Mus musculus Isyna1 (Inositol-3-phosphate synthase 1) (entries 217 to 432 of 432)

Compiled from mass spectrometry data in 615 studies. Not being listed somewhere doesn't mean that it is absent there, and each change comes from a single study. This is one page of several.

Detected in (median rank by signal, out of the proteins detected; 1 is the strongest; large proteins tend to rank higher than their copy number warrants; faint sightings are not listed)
  renal proximal tubule cells: #1200 of 2000 (1 study)
  neural retina: #2000 of 5300 (1 study)
  cerebellum: #2200 of 6300 (6 studies, 1600 to 4000)
  embryonic fibroblasts: #2000 of 5300 (14 studies, middle half 1500 to 2400)
  medial prefrontal cortex: #1400 of 2400 (1 study)
  NSC-34 cells: #2200 of 6300 (1 study)
  Hepa 1-6 cells: #2200 of 6100 (2 studies, 1900 to 2500)
  dorsal root ganglion: #2600 of 8800 (2 studies, 2500 to 2800)
  lymph node T cells: #2400 of 7000 (1 study)
  muscle stem cells: #2200 of 5800 (2 studies, 1000 to 3300)
  left atrium: #2100 of 5300 (2 studies, 1700 to 2500)
  right atrium: #2200 of 5500 (2 studies, 1800 to 2500)
  marginal zone B cells: #2100 of 4900 (1 study)
  splenic marginal zone B cells: #2100 of 4900 (1 study)
  kidney (Mus musculus with Mouse kidney parvovirus): #1400 of 2100 (1 study)
  MIN6 cells: #2300 of 5600 (2 studies, 1600 to 3000)
  large intestine: #2700 of 7300 (1 study)
  adipose tissue: #2500 of 6500 (1 study)
  tenocytes: #2500 of 6200 (1 study)
  bone marrow pro/pre-B cells: #2000 of 4200 (1 study)
  alveolar type 2 cells: #1900 of 3700 (1 study)
  retina: #2100 of 4500 (9 studies, middle half 1700 to 2500)
  heart: #2100 of 4500 (20 studies, middle half 1800 to 2500)
  spinal cord: #1900 of 3500 (3 studies, 1400 to 2100)
  saliva: #1700 of 2700 (1 study)
  heart infarct border zone: #1800 of 2900 (1 study)
  olfactory bulb: #2000 of 3600 (3 studies, 980 to 2400)
  gastric epithelial cells: #2200 of 4400 (1 study)
  Th17 cells: #2300 of 4600 (2 studies, 1000 to 3500)
  cortical neurons: #2500 of 5800 (4 studies, 1200 to 3900)
  skeletal muscle: #2800 of 6500 (3 studies, 2400 to 4300)
  subcutaneous adipose tissue: #2700 of 6200 (2 studies, 1300 to 4100)
  prostate: #1900 of 3100 (2 studies, 1700 to 2000)
  activated splenocytes: #2500 of 5000 (1 study)
  gonadal adipose tissue: #2900 of 6400 (1 study)
  hippocampal CA pyramidal cell layer: #2200 of 3800 (1 study)
  kidney tubules: #2800 of 6100 (2 studies, 1800 to 3900)
  CLU177 cells: #2300 of 4100 (1 study)
  primary myoblasts: #2600 of 5000 (2 studies, 1900 to 3300)
  cortical thymic epithelial cells: #2000 of 2900 (1 study)
  muscle: #2200 of 3500 (2 studies, 2200 to 2300)
  liver-recruited macrophages: #2600 of 4600 (1 study)
  astrocytes: #3100 of 6800 (2 studies, 3100 to 3200)
  brown adipose tissue: #2800 of 5300 (6 studies, 850 to 3300)
  liver: #3000 of 5700 (45 studies, middle half 2200 to 3400)
  KP-1 cells: #2400 of 3600 (1 study)
  heart left ventricle: #2700 of 4600 (4 studies, 1200 to 3400)
  calvarial osteoblasts: #2800 of 4800 (1 study)
  forepaw: #2400 of 3500 (1 study)
  paw skin: #3400 of 6900 (2 studies)
  diaphragm: #3200 of 6100 (1 study)
  LLC cells: #3100 of 5500 (1 study)
  cardiomyocytes: #3200 of 5800 (2 studies, 3100 to 3300)
  colon epithelium (Mus musculus with Citrobacter rodentium): #3400 of 6300 (1 study)
  submandibular gland: #2700 of 3900 (1 study)
  soleus muscle: #3000 of 4800 (1 study)
  sublingual gland: #2700 of 3900 (1 study)
  primary neurons: #4100 of 9200 (1 study)
  B16 cells: #3200 of 5600 (1 study)
  mini-oocytes: #3500 of 6000 (1 study)
  cultured hippocampal neurons: #3000 of 4400 (1 study)
  fibroblasts: #3600 of 6400 (2 studies, 2400 to 4800)
  lung adenocarcinoma cells: #3400 of 5500 (1 study)
  NIH-3T3 cells: #3500 of 5500 (2 studies, 2300 to 4700)
  mammary xenograft tumor (Homo sapiens with Mus musculus): #5300 of 8100 (1 study)

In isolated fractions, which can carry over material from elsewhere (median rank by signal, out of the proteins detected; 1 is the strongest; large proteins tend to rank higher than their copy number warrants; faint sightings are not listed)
  bone marrow c-Kit+ cells, culture medium: #170 of 1000 (1 study)
  mesothelial cells, cytosol: #360 of 4200 (1 study)
  RAW264.7 cells, culture medium: #150 of 680 (1 study)
  brain, extracellular vesicles: #250 of 1300 (1 study)
  bone marrow, cytoplasm: #610 of 7300 (1 study)
  embryonic stem cells, nucleus: #490 of 4200 (1 study)
  C2C12 cells, cytoplasm: #740 of 6900 (1 study)
  brain microvessels, microvascular fragments: #900 of 9100 (1 study)
  placenta, extracellular vesicles: #340 of 1200 (1 study)
  bone marrow neutrophils, neutrophil extracellular traps: #670 of 4600 (1 study)
  gonadal white adipocytes, culture medium: #840 of 6900 (1 study)
  stem cells, chromatin: #770 of 4300 (1 study)
  cerebral cortex, cytosol: #1100 of 8200 (1 study)
  embryonic stem cells, cytosol: #700 of 3300 (1 study)
  hippocampus, cytosol: #1100 of 7800 (1 study)
  pancreatic cancer cells, culture medium: #680 of 2800 (1 study)
  bone marrow neutrophils, neutrophil extracellular traps (Mus musculus with SFTS virus): #1000 of 4200 (1 study)
  striatum, synaptosomes: #1900 of 7800 (1 study)
  cerebral cortex, synaptosomes: #2200 of 8100 (1 study)
  hippocampus, synaptosomes: #2300 of 8100 (1 study)

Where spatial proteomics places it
  cytosol: E14TG2a cells, RAW264.7 cells

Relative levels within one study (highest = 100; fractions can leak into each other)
  blastocyst 100, morula 85, germinal vesicle oocytes 35, metaphase II oocytes 34, down to 2-cell embryo 28
  left atrium 100, right atrium 80, right ventricle 40, left ventricle 40
  mesangial cells 100, podocytes 34, glomerular endothelial cells 24
  brain 100, kidney 51, liver 18
  spleen 100, thymus 80, lung 47
  blastocyst 100, morula 99, 8-cell embryo 59, 4-cell embryo 59, down to MII oocytes 45
  BV-2 cells 100, microglia 28, cultured microglia 18
  brain 100, kidney 91, liver 48
  stomach 100, spleen 93, heart 84, bone marrow 71, down to liver 25
  dorsal spinal cord 100, sciatic nerve 92, dorsal root ganglion 55, paw skin 38
  fractions of neural stem cells: nucleus 100, cytosol 58, whole 32
  fractions of 4T1 cells: motile vesicles 100, large extracellular vesicles 100, 2800 g pellet 84, blebbisomes 40, down to small extracellular vesicles 18

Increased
  3T3-L1 adipocytes differentiated in culture | Lactobacillus reuteri lysate vs untreated, day 2 of differentiation | 1.6× (n=4)
  3T3-L1 adipocytes differentiated in culture | Lactobacillus reuteri lysate vs untreated, day 8 of differentiation | 2.1× (n=4)
  primary B cells from mouse lymph nodes, activated in culture | LPS + IL-4 stimulation vs naive | 3.9× (n=3)
  primary B cells from mouse lymph nodes | activated vs naive | 3.4× (n=3)
  CD19+ B cells sorted from lymph nodes of adult C57BL/6 mice | LPS and IL-4 (24 h) vs naive | 2.4× (n=3)
  B cells purified from lymph nodes of adult C57BL/6 mice | anti-CD40 (40 h) vs naive | 1.7× (n=3)
  B cells purified from lymph nodes of adult C57BL/6 mice | anti-CD40 + IL-4 (40 h) vs naive | 2.2× (n=3)
  B cells purified from lymph nodes of adult C57BL/6 mice | anti-IgM (40 h) vs naive | 2.7× (n=3)
  B cells purified from lymph nodes of adult C57BL/6 mice | anti-IgM + anti-CD40 (40 h) vs naive | 2.8× (n=3); this study has 2 more such comparisons
  blastocysts from C57BL/6J female x PWK/PhJ male mice, cultured in vitro from 8-cell embryos vs full-grown oocytes of C57BL/6J female mice | blastocyst vs full-grown oocyte | 1.6× (n=2)
  membrane fraction of bone marrow cells from INR leukemic mice co-cultured with bone marrow endothelial cells | Compound 27 Elovl1 inhibitor (7 days) vs vehicle | 1.9× (n=3)
  C2C12 mouse myoblast cell lysates | Igf2 GGCT motif deletion vs wild type | 2.3×
  CD8+ T cells from wild-type mice | CD3/CD28 stimulation for 48 h vs not stimulated, Foxk1 knockout | 1.7× (n=4)
  EpCAM+ colonic epithelial cells sorted from distal colon of C57BL/6 mice | wild-type C. rodentium-attached cells (6 dpi) vs uninfected | 2× (n=3)
  EpCAM+ colonic epithelial cells sorted from distal colon of C57BL/6 mice | CRM12 C. rodentium-attached cells (6 dpi) vs uninfected | 1.7× (n=3)
  mouse embryonic fibroblasts and early iPSC colonies during reprogramming with Yamanaka factors | day 3 vs day 0 of reprogramming, wild-type | 5.2× (n=3)
  mouse embryonic fibroblasts and early iPSC colonies during reprogramming with Yamanaka factors | day 3 vs day 0 of reprogramming, CYLD-deficient | 2.1× (n=3)
  immortalized mouse embryonic fibroblasts | Lonp1 siRNA knockdown (48 h) vs non-targeting siRNA | 1.6× (n=3)
  mouse embryonic stem cells (E14TG2a) differentiated towards epiblast-like cells | 24 h of epiblast-like cell induction vs untreated | 1.9× (n=4)
  mouse embryonic stem cells (E14TG2a) differentiated towards epiblast-like cells | 48 h of epiblast-like cell induction vs untreated | 3.6× (n=4)
  mouse embryonic stem cells (E14TG2a) differentiated towards epiblast-like cells | 72 h of epiblast-like cell induction vs untreated | 3.7× (n=4)
  mouse E14Tg2a embryonic stem cells | epiblast-like stem cells (72 h) vs 2iL ground state | 2.5× (n=3)
  mouse E14Tg2a embryonic stem cells | 2iL to serum/LIF for 3 days vs 2iL | 2.1× (n=3)
  mouse E14Tg2a embryonic stem cells | 2iL to serum/LIF for 7 days vs 2iL | 1.6× (n=3)
  epiblast-like cells differentiated for 48 h from mouse J1 embryonic stem cells vs naive mouse J1 embryonic stem cells cultured in 2i/LIF | epiblast-like cells (48 h differentiation) vs naive embryonic stem cells, both wild type | 5.4× (n=3)
  epididymal visceral white adipose tissue of mice | 8 weeks high-fat diet vs 8 weeks regular chow | 2.6× (n=5)
  epididymal visceral white adipose tissue of mice | 4 weeks high-fat diet then 4 weeks chow vs 8 weeks regular chow | 2.2× (n=5)
  medium conditioned for 24 h by gonadal white adipose tissue adipocytes from high-fat-diet-fed mice | medium from Atg7 knockout adipocytes vs medium from wild type adipocytes, both on high-fat diet | 2.3× (n=4)
  NP-40 soluble fraction of left ventricles of 14-17 week old mice | Rbm20 P635L knock-in vs wild type | 1.3× (n=6)
  kidney of adult mice | unilateral ureteral obstruction vs sham operation | 5× (n=5)
  kidney of C57BL/6J mice | 4 weeks vs 1 week of age | 1.6× (n=10)
  liver of C57BL/6N-background mice | Apc/Smad4 intestinal cancer cachexia vs wild-type littermates, females | 1.6× (n=2)
  liver of C57BL/6N-background mice | Apc/Smad4 intestinal cancer cachexia vs wild-type littermates, males | 1.9× (n=2)
  liver of BALB/c nude mice | SEKI melanoma xenograft cachexia vs tumour-free controls, females | 2.2× (n=2)
  liver of BALB/c nude mice | SEKI melanoma xenograft cachexia vs tumour-free controls, males | 2.5× (n=2)
  liver of male C57BL/6 mice | CCl4 vs olive oil control | 1.5× (n=3)
  livers of adult female mice after 24 h fasting | hepatocyte Tsc1 knockout with RagA GTP vs wild type | 3.6× (n=4)
  liver of mice | Suox knockout vs wild type | 3.2× (n=5)
  cytoplasmic fraction of livers from 3-month-old C57BL/6 mice | hepatocyte-specific Atg7 knockout vs control | 2.6×
  liver of adult male CD2F1 mice | C26 tumour-bearing cachexia vs PBS control, both vehicle-treated | 7.8× (n=4)
  quiescent primary lung fibroblasts from mice, grown to confluence in culture | 450 mOsm/l medium vs 350 mOsm/l control, both at 37 °C | 1.5× (n=2)
  cultured primary mouse mast cells | IgE, IL-4 and IL-33 vs untreated | 1.8× (n=4)
  mouse MH22a hepatoma cells | tirapazamine-resistant subline (kept in 5 µM tirapazamine) vs parental line | 1.3× (n=3)
  SILAC heavy-labelled mouse MIN6 insulinoma cells | lean-mouse adipocyte EVs (ultracentrifugation) vs vehicle | 1.5× (n=4)
  SILAC heavy-labelled mouse MIN6 insulinoma cells | obese-mouse adipocyte EVs (ultracentrifugation) vs vehicle | 1.6× (n=4)
  mouse oocytes and pre-implantation embryos, zona pellucida removed | morula vs 8-cell embryo | 2.7× (n=2)
  mouse oocytes and preimplantation embryos | morula vs 8-cell embryo | 1.6× (n=3)
  naive CD4+ T cells purified from spleens of mice | 24 h activation with anti-CD3/CD28 vs resting, young mice | 2.4× (n=3)
  oocytes isolated from mouse ovaries | postnatal day 5 vs day 2 | 6.2× (n=6)
  sorted blood reticulocytes of mice | Maea conditional knockout vs wild type | 1.9× (n=3)
  sorted blood reticulocytes of mice | Ube2h conditional knockout vs wild type | 1.9× (n=3)
  sorted blood reticulocytes of mice | Ube2h conditional knockout (Vav1-Cre) vs wild type | 1.6× (n=3)
  sorted blood reticulocytes of mice | Maea conditional knockout (Vav1-Cre) vs wild type | 1.9× (n=2)
  sciatic nerve of C57BL/6J mice | 14-week-old vs 4-week-old females | 1.5× (n=3)

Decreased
  splenic B cells from Cd23-cre mice activated for 24 h on CD40L-expressing feeder cells with IL-4 | Eif4a1 knockout vs wild type | 1.6× (n=3)
  mouse Ba/F3 cells expressing FLT3-ITD with the insertion in the tyrosine kinase domain | quizartinib (24 h) vs untreated | 1.5× (n=4)
  single pre-implantation mouse embryos | mTOR inhibitor (2 days) vs normal E4.5 | 1.9× (n=5)
  single pre-implantation mouse embryos | mTOR inhibitor (5 days) vs normal E4.5 | 3.4× (n=4)
  single pre-implantation mouse embryos | CPT1 inhibitor vs none, both under mTOR inhibitor for 5 days | 1.5× (n=4)
  brown adipose tissue of mice | Emc3 knockout vs floxed control | 1.9× (n=3)
  conditioned serum-free medium of differentiated C2C12 myotubes | insulin (10 nM, 6 h) vs untreated | 1.6× (n=5)
  cochleae of male BALB/c mice vs cochleae of adult male BALB/c mice | neonatal vs normal-hearing adult | 3× (n=3)
  EpCAM+ colonic epithelial cells sorted from distal colon of C57BL/6 mice | C. rodentium-attached vs non-attached cells, wild-type infection at 6 dpi | 1.4× (n=3)
  EpCAM+ colonic epithelial cells sorted from distal colon of C57BL/6 mice | C. rodentium-attached vs non-attached cells, CRM12 infection at 6 dpi | 1.6× (n=3)
  mouse embryonic fibroblasts and early iPSC colonies during reprogramming with Yamanaka factors | CYLD-deficient vs wild-type, day 3 of reprogramming | 4× (n=3)
  mouse embryonic fibroblasts and early iPSC colonies during reprogramming with Yamanaka factors | CYLD-deficient vs wild-type, day 4 of reprogramming | 2.7× (n=3)
  46C mouse embryonic stem cells | 2i + LIF medium vs serum + LIF medium | 2.2× (n=2)
  mouse CCE embryonic stem cells | Lsd1 knockout vs wild type | 1.3× (n=4)
  mouse embryonic stem cell-derived gastruloids | 120 h vs 0 h | 2.1× (n=3)
  heart of young mice | cardiac-specific Cox10 knockout vs wild type | 1.7× (n=5)
  neutrophils differentiated from mouse Hoxb8 cells for 4 days vs mouse Hoxb8 cell-derived progenitors, before differentiation | day 4 neutrophils vs day 0 progenitors, control cells | 3.1× (n=3)
  mini-gut organoids grown from mouse Lgr5+ intestinal stem cells in Matrigel | differentiated enterocyte-like state (Wnt inhibition with IWP-2) vs crypt-like state (Wnt stimulation with CHIR99021) | 1.6× (n=3)
  mini-gut organoids grown in Matrigel from mouse Lgr5+ intestinal stem cells | differentiated (Wnt inhibition, IWP-2) vs crypt-like (Wnt stimulation, CHIR99021) | 1.6× (n=3)
  leukemia stem cell-enriched GFP+Kit+ bone marrow cells from mice transplanted with LSK cells transduced with an oncogene | AML1-ETO-driven vs MLL-AF9-driven leukemia | 1.7× (n=4)
  liver of C57BL/6J mice | 4 weeks vs 1 week of age | 3.3× (n=10)
  quiescent primary lung fibroblasts from mice, grown to confluence in culture | 32 °C vs 37 °C, both in 350 mOsm/l medium | 1.4× (n=2)
  oocyte-like cells (mini-oocytes) induced in culture from mouse embryonic stem cells vs fully grown oocytes collected from ovaries of mice | 4F mini-oocytes (day 21) vs in vivo fully grown oocytes | 7.6× (n=3)
  oocyte-like cells (mini-oocytes) induced in culture from mouse embryonic stem cells vs fully grown oocytes collected from ovaries of mice | 8F mini-oocytes (day 21) vs in vivo fully grown oocytes | 2.9× (n=3)
  oocytes isolated from mouse ovaries | postnatal day 10 vs day 5 | 1.9× (n=6)
  oocytes isolated from mouse ovaries | postnatal day 15 vs day 10 | 2.5× (n=6)
  serum-free culture medium (secretome) of mouse RAW264.7 macrophages | repeated LPS stimulation (LPS-tolerant) vs untreated | 1.8× (n=4)
  serum-free culture medium (secretome) of mouse RAW264.7 macrophages | repeated LPS stimulation (LPS-tolerant) vs single LPS stimulation | 1.6× (n=4)
  small intestinal crypts of young mice | dietary restriction vs ad libitum feeding | 1.5× (n=4)
  sorted male germ cells from mouse testis | zygotene vs leptotene spermatocytes | 2.1× (n=3)
  superior mesenteric artery of 14-week-old mice | smooth muscle-specific LRP1 knockout vs wild type | 1.7× (n=4)

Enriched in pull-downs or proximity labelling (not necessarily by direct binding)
  streptavidin pull-downs from mouse IMCD3 cells expressing BioID2 fusion constructs | cilia-targeted BioID2 vs BioID2 alone, in Dlg1 knockout cells | 2.3× (n=6, technical repeats)
  streptavidin pull-downs of TurboID-biotinylated proteins from mouse N2a neuroblastoma cells stably expressing TurboID, labelled with 50 µM biotin for 30 min | BIN1 isoform 1-TurboID vs cytosolic TurboID proximity labeling | 2.4× (n=3)
  streptavidin pull-downs from mouse P19 cells expressing gamma2-COP-ultraID vs streptavidin pull-downs from mouse P19 cells expressing ultraID-Ago2 | gamma2-COP-ultraID pull-down vs Ago2-ultraID pull-down, mock-treated | 4.1× (n=3)
  streptavidin pull-downs of biotinylated proteins from mouse RAW264.7 macrophage cells expressing TurboID | TurboID-TTP pull-down vs TurboID alone, both after LPS for 4 h | 2.4× (n=3)
  streptavidin pull-downs from striatum of adult mice with APEX2 expressed in dopaminergic neurons | APEX2 labeling vs APEX2-negative control | 5.8× (n=4)

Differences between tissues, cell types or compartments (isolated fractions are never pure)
  extracellular vesicles from mouse 4T1 breast cancer cells | MoVes vs small EVs | 6.3× higher (n=3)
  Mus musculus | isolated brain endothelial cells vs full brain tissue | 11× higher (n=4)
  Mus musculus | secretory progenitors and deep crypt secretory cells vs stem cells | 1.6× lower (n=3)
  Mus musculus | GFP-positive interneurons vs GFP-negative cells, both sham | 5.6× lower (n=6)
  Mus musculus | cTECs vs mTECs | 1.9× lower (n=3)
  Mus musculus | dorsal spinal cord vs dorsal root ganglia | 1.8× higher (n=6)
  fractions of E14 mouse embryonic stem cells | nuclear extract vs cytosolic fraction | 6.1× lower (n=2)
  Mus musculus | villi vs crypts, both pair-fed | 1.5× lower (n=7)
  Mus musculus | kidney vs brain | 2× lower (n=2)
  heart tissue of mice | left atrium vs left ventricle | 2.1× higher (n=3)
  Mus musculus | liver vs brain | 5.6× lower (n=2)
  Mus musculus | liver vs brain | 2.1× lower (n=2)
  Mus musculus nuclear extract | lung vs liver, ZT7 | quantified only in Lung ZT7 (n=3)
  Mus musculus | mesangial cells vs endothelial cells | 4× higher (n=5)
  mouse neural stem cells | nucleus vs whole cell input | 3.1× higher (n=4)
  mouse neural stem cells | nucleus vs cytosol | 1.7× higher (n=4)
  Mus musculus | pDC vs cDC1 | 2.4× lower (n=4)
  Mus musculus | preCFU-E vs preMegE, both wild type | 1.8× higher (n=3)
  heart tissue of mice | right atrium vs right ventricle | 2× higher (n=3)
  Mus musculus | epithelial cell-enriched fraction vs whole jejunum tissue | 1.8× lower (n=9)

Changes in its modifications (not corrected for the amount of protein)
  S524 phosphorylation (Q9JHU9): mouse 3T3-L1 adipocytes differentiated in culture | insulin (100 nM, 10 min) vs no insulin, in dexamethasone-treated cells | 1.7× higher (n=4)
  S524 phosphorylation (Q9JHU9): mouse 3T3-L1 adipocytes differentiated in culture | TNF vs untreated, both insulin-stimulated | 1.6× higher (n=4)
  S524 phosphorylation (Q9JHU9): mouse 3T3-L1 adipocytes differentiated in culture | dexamethasone vs untreated, both unstimulated | 2.2× lower (n=4)
  S524 phosphorylation (Q9JHU9): mouse embryonic stem cells (E14TG2a) differentiated towards epiblast-like cells | 72 h of epiblast-like cell induction vs untreated | 3.6× higher (n=4)
  S524 phosphorylation (Q9JHU9): quiescent primary lung fibroblasts from mice, grown to confluence in culture | 450 mOsm/l medium vs 350 mOsm/l control, both at 37 °C | 1.5× higher (n=2)
  S524 phosphorylation (Q9JHU9): quiescent primary lung fibroblasts from mice, grown to confluence in culture | 32 °C vs 37 °C, both in 350 mOsm/l medium | 1.4× lower (n=2)
  T523 phosphorylation (Q9JHU9): quiescent primary lung fibroblasts from mice, grown to confluence in culture | 450 mOsm/l medium vs 350 mOsm/l control, both at 37 °C | 1.6× higher (n=2)
  T523 phosphorylation (Q9JHU9): quiescent primary lung fibroblasts from mice, grown to confluence in culture | 32 °C vs 37 °C, both in 350 mOsm/l medium | 1.5× lower (n=2)